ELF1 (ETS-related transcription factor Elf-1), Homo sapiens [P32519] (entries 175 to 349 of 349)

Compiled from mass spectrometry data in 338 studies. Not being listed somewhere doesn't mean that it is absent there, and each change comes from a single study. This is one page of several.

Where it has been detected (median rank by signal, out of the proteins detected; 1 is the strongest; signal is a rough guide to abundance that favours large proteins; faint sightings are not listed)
colon cancer cells: #4100 of 6100 (1 study)
renal proximal tubular epithelial cells: #4600 of 7500 (1 study)
HEK293T cells: #4500 of 7100 (3 studies, 3400 to 6200)
SK-MEL-28 cells: #5600 of 11000 (1 study)
pancreatic tumor: #4900 of 8200 (2 studies, 4800 to 5000)
lung: #5300 of 9800 (2 studies, 5200 to 5400)
LS174T cells: #4200 of 6000 (1 study)
prostate cancer cells: #5300 of 9600 (1 study)
IMR-90 cells: #5100 of 8800 (1 study)
dermal microvascular endothelial cells: #4400 of 6500 (1 study)
giant cell tumor of bone cells: #4600 of 7000 (1 study)
renal proximal tubular epithelial cells (Homo sapiens with BK polyomavirus): #4700 of 7500 (1 study)
HT-1080 cells: #5100 of 8900 (1 study)
Ishikawa cells: #4500 of 6800 (1 study)
lymphoma cell lines: #5300 of 9100 (1 study)
U-87 MG cells: #4900 of 7900 (2 studies, 4900 to 5000)
SKOV3-IP1 cells: #4400 of 6300 (1 study)
Calu-3 cells (Homo sapiens with Severe acute respiratory syndrome coronavirus 2): #4800 of 7400 (3 studies, 3700 to 4900)
colon goblet cells: #4600 of 6800 (1 study)
SW620 cells: #4500 of 6500 (1 study)
SK-MEL-147 cells: #5000 of 8000 (1 study)
SW1990 cells: #4800 of 7000 (1 study)
pancreatic islets: #4800 of 6900 (1 study)
HEK293 cells: #5300 of 8500 (6 studies, 2100 to 6000)
microglia: #4900 of 7200 (1 study)
SNU-C5 cells (Homo sapiens with Escherichia coli): #5600 of 9100 (1 study)
U2OS cells: #5700 of 9300 (2 studies, 5500 to 5900)
SNU-C5 cells: #5300 of 8000 (1 study)
embryoid bodies: #5600 of 8900 (1 study)
EA.hy926 cells: #5300 of 7900 (2 studies, 4600 to 5900)
lentoid bodies: #5600 of 8700 (1 study)
PC-3 cells: #5700 of 9000 (1 study)
TT cells: #5400 of 8100 (1 study)
A549 cells (Homo sapiens with Influenza A virus): #5700 of 8800 (2 studies, 5300 to 6200)
aortic endothelial cells: #5700 of 8600 (1 study)
Flp-In T-REx 293 cells: #5600 of 8300 (1 study)
cultured cancer cells: #5600 of 8300 (1 study)
brain endothelial cells: #5700 of 8500 (1 study)
Merkel cell carcinoma xenograft tumor (Homo sapiens with Mus musculus): #6500 of 11000 (1 study)
iPSC-derived cardiomyocytes: #6700 of 11000 (1 study)
HUVEC: #6100 of 8900 (2 studies, 5800 to 6300)
T-REx-293 cells: #6200 of 8900 (1 study)
1321N1 cells: #6900 of 11000 (1 study)

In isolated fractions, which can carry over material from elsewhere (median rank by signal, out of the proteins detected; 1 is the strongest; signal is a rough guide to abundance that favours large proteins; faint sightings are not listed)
MDS-L cells, nucleus: #630 of 2400 (1 study)
SU-DHL-5 cells, chromatin: #800 of 3400 (1 study)

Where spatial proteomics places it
nucleus: NCI-H1568 cells, NCI-H1975 cells, NCI-H2009 cells, NCI-H727 cells, HEK293 cells
nucleosol: HCC827 cells, MCF7 cells, NCI-H322 cells

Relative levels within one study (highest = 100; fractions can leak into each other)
haematopoietic and lymphoid cancer cell lines 100, large intestine cancer cell lines 62, esophagus cancer cell lines 53, upper aerodigestive tract cancer cell lines 49, down to thyroid cancer cells 12
MCF7 cells 100, LCC2 cells 74, HCC1187 cells 69, HCC1954 cells 55, down to BT-549 cells 30
MCF7 cells 100, SUM149PT cells 40, BT-20 cells 39, HCC1143 cells 33, down to MDA-MB-157 cells 17
RKO cells 100, HT-29 cells 66, induced pluripotent stem cells 20
RS4;11 cells 100, ML-2 cells 83, MV4-11 cells 75, OCI-AML2 cells 62, down to UT-7 cells 11
SK-MEL-1 cells 100, SH-4 cells 73, A375 cells 55, RPMI-7951 cells 53, down to SK-MEL-3 cells 31
TANOUE cells 100, Kasumi-9 cells 88, KOPN-8 cells 79, 380 cells 79, down to CCRF-SB cells 31
KYSE-270 cells 100, SU.86.86 cells 80, TT cells 27
Jurkat cells 100, CAL-33 cells 38, SK-N-AS cells 20, HEK293T cells 8
Jurkat cells 100, MCF7 cells 87, K562 cells 55, SK-MEL-147 cells 47, down to NCI-H1975 cells 12
NOMO-1 cells 100, MOLM-16 cells 40, K562 cells 26

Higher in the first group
vemurafenib (24 h) vs untreated [human A375 melanoma cells]: 2× (n=3)
colorectal cancer tumor vs adjacent normal tissue [colon tissue from colorectal cancer patients]: 1.8× (n=45)
Torin vs DMSO [cultured human cells (FamC set)]: 1.3× (n=4)
STM METTL3 inhibitor vs DMSO [cultured human cells]: 1.3× (n=4)
embryoid body differentiation vs undifferentiated stem cells [embryoid bodies differentiated from human HS980 embryonic stem cells vs human HS980 embryonic stem cells]: 2× (n=3)
Sendai virus infection vs uninfected [subcellular fractions of human fibroblast cells]: 1.5× (n=3)
Sendai virus (6 h) vs uninfected [human fibroblast cells]: 1.4× (n=2)
Sendai virus (8 h) vs uninfected [human fibroblast cells]: 1.6× (n=2)
KRAS G12D vs wild-type KRAS expression [human HEK293 Flp-In T-REx cells with tetracycline-induced KRAS-APEX2 fusion]: 1.6× (n=3)
hypoxia (1% O2, 1 week) vs normoxia (21% O2) [human HEK293 wild-type cells]: 1.7× (n=3)
MG132 (from 2 h after infection) vs no MG132, in vaccinia virus infection at 12 h [human HFFF-TERT fibroblasts]: 2.2× (n=3)
sodium butyrate (0.5 mM, 5 days) vs undifferentiated [human HL-60 clone 15 cells]: 1.8× (n=4)
sodium butyrate plus IL-5 (5 days) vs undifferentiated [human HL-60 clone 15 cells]: 1.6× (n=4)
Torin2 (24 h) vs DMSO [human HMC3 microglial cells]: 1.8× (n=3)
day 1 vs day 0 of neuronal differentiation [H9 human embryonic stem cells differentiating into induced neurons by NGN2 induction]: 2.3× (n=2)
day 2 vs day 0 of neuronal differentiation [H9 human embryonic stem cells differentiating into induced neurons by NGN2 induction]: 2× (n=2)
day 4 vs day 0 of neuronal differentiation [H9 human embryonic stem cells differentiating into induced neurons by NGN2 induction]: 1.8× (n=2)
day 6 vs day 0 of neuronal differentiation [H9 human embryonic stem cells differentiating into induced neurons by NGN2 induction]: 1.5× (n=2)
day 10 vs day 0 of neuronal differentiation [H9 human embryonic stem cells differentiating into induced neurons by NGN2 induction]: 1.3× (n=2)
day 17 of differentiation vs day 0 [human induced pluripotent stem cells differentiated into keratinocytes in culture]: 2.3× (n=5)
passage 0 vs day 17 of differentiation [human induced pluripotent stem cells differentiated into keratinocytes in culture]: 1.6× (n=5)
day 11 of differentiation vs day 0 iPSCs [human Ff-I01 iPSCs differentiated into hepatocyte-like cells in 2D culture]: 2.4× (n=3)
day 13 of differentiation vs day 0 iPSCs [human Ff-I01 iPSCs differentiated into hepatocyte-like cells in 2D culture]: 2.1× (n=3)
day 17 of differentiation vs day 0 iPSCs [human Ff-I01 iPSCs differentiated into hepatocyte-like cells in 2D culture]: 2.1× (n=2)
day 21 of differentiation vs day 0 iPSCs [human Ff-I01 iPSCs differentiated into hepatocyte-like cells in 2D culture]: 2.2× (n=3)
500 nM brequinar (7 days) vs DMSO [human PaTu-8902 pancreatic cancer cells]: 1.6× (n=3)
5 uM brequinar (7 days) vs DMSO [human PaTu-8902 pancreatic cancer cells]: 1.6× (n=3)
MVA infection with cytosine arabinoside (12 h) vs mock-infected (12 h) [PMA-differentiated human THP-1 macrophages]: 1.3× (n=2)
tRNALeu(TAA) transfection vs no tRNA, both with 100 nM camptothecin [human TOV-112D ovarian cancer cells treated with transfection reagent]: 1.8× (n=3)
temozolomide for 6 days vs untreated [human U251 glioblastoma cells under continuous temozolomide treatment]: 2× (n=5)

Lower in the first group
22Rv1 prostate cancer cells vs benign RWPE-1 cells, both in MEM [human 22Rv1 prostate cancer cells vs human RWPE-1 benign prostate epithelial cells]: 5.8× (n=3)
CR-1-31-B (10 nM, 36 h) vs DMSO [BRAF-inhibitor-resistant human A375R melanoma cells selected with PLX4032]: 2× (n=4)
bleomycin (60 ug/mL, 72 h) vs DMSO control [human A549 lung adenocarcinoma cells]: 1.7× (n=5)
A. baumannii outer membrane vesicles (100 μg/ml, 3 h) vs PBS [human A549 lung epithelial cells]: 1.4× (n=5)
EBV infection (14 days) vs uninfected [primary B cells isolated from human peripheral blood and cultured]: 1.5× (n=3)
EBV infection (28 days) vs uninfected [primary B cells isolated from human peripheral blood and cultured]: 1.5× (n=3)
96 h after BCR stimulation vs before stimulation [primary chronic lymphocytic leukemia B cells from peripheral blood of patients, cultured ex vivo]: 1.7× (n=6)
invasive carcinoma vs FOXJ1-negative epithelium [laser-microdissected epithelial cells from human fallopian tube lesions and high-grade serous carcinoma]: 1.6× (n=6)
HSV-1 infection 48 h vs 0 h [human gingival fibroblasts cultured in vitro]: 1.5× (n=3)
5 µM FRB44 vs untreated [patient-derived GNS166 glioma stem cells cultured as adherent neural stem cell cultures]: 1.7× (n=4)
gefitinib-resistant HCC827/GR vs parental HCC827 [human HCC827 lung adenocarcinoma cells]: 1.6× (n=3)
auxin-induced UPF1 depletion (18 h) vs DMSO [human HCT116 cells with auxin-inducible degron-tagged UPF1]: 1.5× (n=5)
auxin-induced UPF1 depletion (24 h) vs DMSO [human HCT116 cells with auxin-inducible degron-tagged UPF1]: 1.6× (n=4)
chronic heat stress 39 °C for 4 days vs 37 °C, wild type [human HEK293T cells]: 1.5× (n=3)
cysteine-free medium vs complete medium (24 h) [human HEK293T cells]: 1.6× (n=4)
HCMV infection (72 h) vs mock, in wild-type cells [human HFF-1 foreskin fibroblasts]: quantified only in WT mock 72h (n=4)
venetoclax-azacitidine resistant subline vs parental [human HL-60 acute myeloid leukemia cells]: 2.3× (n=4)
narciclasine (24 h) vs DMSO [human HMC3 microglial cells]: 2.4× (n=3)
PSTK knockout vs wild type [human HT-1080 cells]: 1.9× (n=5)
PSTK knockout vs wild type, both treated with BSO [human HT-1080 cells]: 1.7× (n=5)
iPSC 201B7 vs parental dermal fibroblasts [human induced pluripotent stem cells 201B7 vs human dermal fibroblasts HDF1388 in culture]: 1.6× (n=3)
chronic BRAF-inhibitor resistant vs parental, both DMSO-treated [human K029A melanoma cells]: 1.9× (n=3)
LNCaP prostate cancer cells vs benign RWPE-1 cells, both in MEM [human LNCaP prostate cancer cells vs human RWPE-1 benign prostate epithelial cells]: 4.3× (n=3)
TGF-β1 (10 days) vs untreated [human MCF10A cells]: 1.6× (n=2)
tamoxifen-resistant (TAMR) vs parental, both serum-starved and unstimulated [human MCF7 breast cancer cells]: 4× (n=3)
tamoxifen-resistant (TAMR) cells with 4-hydroxytamoxifen vs parental cells in normal medium [human MCF7 breast cancer cells]: 1.9× (n=3)
palbociclib (7 days) vs DMSO, in serum-containing medium [human MDA-MB-231 breast cancer cells]: 1.8× (n=2)
palbociclib (7 days) vs DMSO, serum-free medium for the last 24 h [human MDA-MB-231 breast cancer cells]: 1.9× (n=3)
WEHI-092 (6 h) vs DMSO [human MDA-MB-231 breast cancer cells]: 1.5× (n=5)
E14 (1 µM, 18 h) vs DMSO [human MM.1S multiple myeloma cells]: 2.2× (n=4)
DOT1L inhibitor plus EZH2 inhibitor vs DMSO [human OCI-Ly18 diffuse large B cell lymphoma cells]: 1.6× (n=4)
5 uM brequinar (24 h) vs DMSO [human PaTu-8988T pancreatic cancer cells]: 1.4× (n=3)
PC3 prostate cancer cells vs benign RWPE-1 cells, both in MEM [human PC3 prostate cancer cells vs human RWPE-1 benign prostate epithelial cells]: 8.8× (n=3)
differentiated vs undifferentiated, wild type [human SH-SY5Y neuroblastoma cells]: 2.6× (n=3)
MZ1-resistant vs parental [human SUM159 breast cancer cells]: 2.1× (n=4)
chronic vs acute stimulation at day 6 [in vitro stimulated primary human T cells]: 2.1× (n=3)
LPS (100 ng/ml, 24 h) vs untreated [human THP-1 monocytic cells]: 1.8× (n=3)
PMA-differentiated M0 macrophages vs undifferentiated THP-1 monocytes [PMA-differentiated human THP-1 macrophages vs human THP-1 cells]: 2.1× (n=3)

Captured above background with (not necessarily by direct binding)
BirA*-CAPAM pull-down vs BirA* alone [streptavidin BioID pull-downs from human HEK293 T-REx Flp-In cells]: quantified only in CAPAM bait (n=3)
EHMT2-BirA*Flag pull-down vs BirA*Flag alone [streptavidin pull-downs from human HEK293 cells]: 7.9× (n=3)
BirA*Flag-tLT330 pull-down vs BirA*Flag alone [streptavidin pull-downs from human HEK293 cells]: 4.2× (n=3)
GlcNAz labeling vs no GlcNAz [GlcNAz click-chemistry pull-downs from human HEK293T cells]: 4.6× (n=3)
MAFG miniTurbo pull-down (DMSO) vs NLS-miniTurbo control [streptavidin pull-downs of biotinylated proteins from human HEK293T cells expressing miniTurbo fusions]: quantified only in MAFG DMSO (n=2)
MYB ChIP vs IgG ChIP, both DMSO-treated [ChIP pull-downs of crosslinked chromatin from human Jurkat cells]: 3.2× (n=4)
ERα-Flag BAR without doxycycline vs with doxycycline (ERα-Flag silenced) [anti-Flag BAR pull-downs from human MCF7-Tet-Off cells with inducible ERα-Flag]: 5.5× (n=3)
C/EBPα p42-BirA vs BirA alone [neutravidin pull-downs of biotinylated proteins from human NB4 cells expressing BirA ligase]: 5.3× (n=8)
C/EBPα p30-BirA vs BirA alone [neutravidin pull-downs of biotinylated proteins from human NB4 cells expressing BirA ligase]: 4.5× (n=4)
anti-CDK8 pull-down vs control IgG [immunoprecipitates from human TEX cells]: quantified only in CDK8 DMSO (n=3)
double-stranded ISD vs single-stranded ISD DNA [nucleic acid affinity pull-downs from lysates of human THP-1 cells]: 35× (n=3)

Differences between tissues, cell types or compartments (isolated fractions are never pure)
nucleus vs cytosol, resting cells [Homo sapiens CD4+ T cells]: 2.3× higher (n=3)
HepG2 cells vs PH5CH hepatocytes [Homo sapiens]: 2.3× higher (n=3)
islets vs exocrine tissue, non-pregnant [Homo sapiens]: 1.6× lower (n=6)
RKO cells vs iPSCs [Homo sapiens]: 5× higher (n=3)

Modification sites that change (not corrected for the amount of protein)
S163 phosphorylation (P32519): MRTX1257 (24 h) vs DMSO [human NCI-H358 lung cancer cells]: 1.8× higher (n=4)
S163 phosphorylation (P32519): cisplatin for 24 h vs untreated, V5-CT45 cells [human OVCAR5 ovarian cancer cells]: 1.8× higher (n=4)
S168 phosphorylation (P32519): activation for 6 h vs unstimulated [human Jurkat T cells]: 1.5× higher (n=3)
S168 phosphorylation (P32519): activation for 18 h vs unstimulated [human Jurkat T cells]: 1.8× higher (n=3)
S168 phosphorylation (P32519): USP7 inhibitor (2 h) vs untreated [human retinal pigment epithelial cells]: 1.3× lower (n=3)
S168 phosphorylation (P32519): USP7 inhibitor (4 h) vs untreated [human retinal pigment epithelial cells]: 1.4× lower (n=2)
S168 phosphorylation (P32519): okadaic acid vs untreated [human retinal pigment epithelial cells]: 1.6× lower (n=3)
S168 phosphorylation (P32519): DYRK1B-SFB overexpression (doxycycline, 36 h) vs DYRK1B control line [human RPE1 epithelial cells]: 2.1× lower (n=2)
S187 phosphorylation (P32519): MRTX1257 (24 h) vs DMSO [human NCI-H358 lung cancer cells]: 1.4× higher (n=4)
S187 phosphorylation (P32519): 500 nM HSND80 (4 h) vs DMSO [human MDA-MB-231 breast cancer cells]: 1.8× higher (n=4)
S187 phosphorylation (P32519): MRTX1257 (24 h) vs DMSO [human MIA PaCa-2 pancreatic cancer cells]: 1.6× higher (n=4)
S187 phosphorylation (P32519): 8 days vs 0 min of differentiation [human pluripotent stem cells differentiating into cerebral organoids]: 1.5× higher (n=4)
S187 phosphorylation (P32519): MRTX1257 (24 h) vs DMSO [human SW837 colorectal cancer cells]: 1.4× higher (n=4)
S333 phosphorylation (P32519): 30 min anti-IgM stimulation vs unstimulated, both with DMSO solvent [human BL-2 Burkitt lymphoma cells]: 1.5× higher (n=2)
S333 phosphorylation (P32519): vvDD-IL2 vaccinia virus infection vs mock [human PANC-1 pancreatic carcinoma cells]: 1.9× higher (n=4)
S333 phosphorylation (P32519): USP7 inhibitor (4 h) vs untreated [human retinal pigment epithelial cells]: 1.4× lower (n=2)
S333 phosphorylation (P32519): okadaic acid vs untreated [human retinal pigment epithelial cells]: 1.6× lower (n=3)
S333 phosphorylation (P32519): SCF (8 min) vs untreated [human skin-derived mast cells cultured from skin]: quantified only in SCF 8 min (n=3)
S333 phosphorylation (P32519): SCF (8 min) vs untreated [human skin-derived mast cells cultured from foreskin tissue]: quantified only in SCF 8 min (n=3)
S334 phosphorylation (P32519): 30 min anti-IgM stimulation vs unstimulated, both with DMSO solvent [human BL-2 Burkitt lymphoma cells]: 1.5× lower (n=2)
S334 phosphorylation (P32519): okadaic acid vs untreated [human retinal pigment epithelial cells]: 1.5× lower (n=3)
S334 phosphorylation (P32519): DYRK1B-SFB overexpression (doxycycline, 36 h) vs DYRK1B control line [human RPE1 epithelial cells]: 1.4× higher (n=2)
S334 phosphorylation (P32519): DYRK1A(WT)-SFB overexpression vs parental [human RPE-1 retinal pigment epithelial cells]: 1.4× lower (n=4)
S414 phosphorylation (P32519): 10% serum (10 min) vs untreated [human HaCaT cells]: 26× higher (n=4)
S432 phosphorylation (P32519): HBSS starvation (1 h) vs fed DMEM [human A549 cells]: 1.6× lower (n=6)
S432 phosphorylation (P32519): 10% serum (10 min) vs untreated [human cardiac myocytes (HCM) in culture]: 2.8× higher (n=4)
S432 phosphorylation (P32519): activation for 18 h vs unstimulated [human Jurkat T cells]: 1.6× higher (n=3)
S432 phosphorylation (P32519): SCF (8 min) vs untreated [human skin-derived mast cells cultured from skin]: 3× higher (n=3)
S432 phosphorylation (P32519): SCF (30 min) vs untreated [human skin-derived mast cells cultured from skin]: 5.9× higher (n=3)
S432 phosphorylation (P32519): SCF (8 min) vs untreated [human skin-derived mast cells cultured from foreskin tissue]: 3× higher (n=3)
S432 phosphorylation (P32519): SCF (30 min) vs untreated [human skin-derived mast cells cultured from foreskin tissue]: 5.9× higher (n=3)
T191 phosphorylation (P32519): 30 min anti-IgM stimulation vs unstimulated, both with DMSO solvent [human BL-2 Burkitt lymphoma cells]: 1.7× lower (n=2)
T191 phosphorylation (P32519): Salmonella infection (30 min) vs uninfected [human HCT116 cells]: 2× lower (n=3)
T191 phosphorylation (P32519): Salmonella infection (2 h) vs uninfected [human HCT116 cells]: 3× lower (n=3)